# EXOSC4 (Exosome component 4) in Equus caballus [F6ZU96]

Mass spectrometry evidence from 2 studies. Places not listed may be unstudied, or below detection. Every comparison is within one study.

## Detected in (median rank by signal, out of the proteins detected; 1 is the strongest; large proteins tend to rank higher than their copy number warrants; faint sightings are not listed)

articular cartilage	no. 1700 of 3000 (1 study)
deep digital flexor tendon	no. 2600 of 3900 (1 study)
superficial digital flexor tendon	no. 3000 of 4600 (1 study)